## Saccharomyces cerevisiae PUT2, Delta-1-pyrroline-5-carboxylate dehydrogenase, mitochondrial

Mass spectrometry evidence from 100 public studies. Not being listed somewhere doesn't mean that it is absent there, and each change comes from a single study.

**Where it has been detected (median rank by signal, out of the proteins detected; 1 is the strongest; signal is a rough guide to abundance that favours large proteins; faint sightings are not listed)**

meiotic cells — #380 of 2600 (1 study)
colonies — #560 of 2500 (1 study)
cultured cells — #650 of 3000 (84 studies, middle half 490 to 870)

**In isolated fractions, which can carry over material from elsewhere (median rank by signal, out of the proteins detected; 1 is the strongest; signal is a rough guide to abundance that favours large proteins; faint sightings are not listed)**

cultured cells, mitochondria — #130 of 2600 (7 studies, 46 to 200)
cultured cells, 3,000 g pellet — #320 of 3900 (1 study)
cultured cells, 1,000 g pellet — #420 of 3900 (1 study)
cultured cells, vacuoles — #360 of 2000 (1 study)
cultured cells, soluble fraction — #490 of 2700 (3 studies, 470 to 510)
cultured cells, nucleus — #700 of 3400 (2 studies, 570 to 820)
cultured cells, 6,000 g pellet — #1000 of 4000 (1 study)

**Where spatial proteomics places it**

mitochondrion — yeast cells

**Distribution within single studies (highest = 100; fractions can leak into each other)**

fractions of cultured cells: whole 100, crude membranes 18, ER membranes, Rtn1 immunoisolation 11, carbonate-washed membranes 7
fractions of cultured cells: 3,000 g pellet 100, 1,000 g pellet 53, 6,000 g pellet 19, 12,000 g pellet 1, down to 24,000 g pellet 1

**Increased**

wild-type Saccharomyces cerevisiae cells grown in SCD medium | tunicamycin (4 h) vs untreated | 1.8x (n=4)
wild-type Saccharomyces cerevisiae cells grown in SCD medium | tunicamycin (4 h) vs untreated, in rpn4 deletion cells | 1.7x (n=4)
Saccharomyces cerevisiae chemostat cultures at dilution rate 0.2 per hour | nitrogen limitation (C/N 30) vs carbon limitation | 2.3x (n=2)
Saccharomyces cerevisiae chemostat cultures at dilution rate 0.2 per hour | nitrogen limitation (C/N 50) vs carbon limitation | 2.7x (n=2)
Saccharomyces cerevisiae chemostat cultures at dilution rate 0.2 per hour | nitrogen limitation (C/N 115) vs carbon limitation | 3.3x (n=2)
Saccharomyces cerevisiae anchor-away strain cells | 42 °C for 30 min vs 25 °C, Hsf1-depleted Msn2/4-deleted cells | 1.6x (n=3)
clarified lysate of Saccharomyces cerevisiae BY4742 cells from log-phase culture | desiccated and rehydrated soluble fraction vs total lysate | 2.1x (n=3)
whole-cell homogenate of Saccharomyces cerevisiae (strain SSY122) cells grown in SCD medium | 2 ug/ml tunicamycin (3 h) vs untreated | 1.6x (n=3)
Saccharomyces cerevisiae cells | ethanol vs glucose as carbon source, wild type | 3.7x (n=4)
haploid Saccharomyces cerevisiae cells grown in SCD medium | prior heat shock vs no heat shock, 1 h glucose starvation | 1.8x (n=4)
haploid Saccharomyces cerevisiae cells grown in SCD medium | prior heat shock vs no heat shock, 20 h glucose starvation | 1.8x (n=4)

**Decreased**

mitochondria isolated from Saccharomyces cerevisiae YPH499 cells | 37 °C vs 23 °C in wild type | 1.7x (n=4)

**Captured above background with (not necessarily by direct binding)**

streptavidin pull-downs of biotinylated proteins from isolated mitochondria of Saccharomyces cerevisiae | intermembrane space APEX vs no APEX, wild type | 16x (n=4)

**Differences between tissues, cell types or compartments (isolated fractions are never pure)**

Saccharomyces cerevisiae cells expressing Elo3 bait grown in SCD complete medium | Elo3-isolated ER membranes vs whole cell lysate | 5x lower (n=3)
Saccharomyces cerevisiae cells expressing Rtn1 bait grown in SCD complete medium | Rtn1-isolated ER membranes vs whole cell lysate | 4.4x lower (n=3)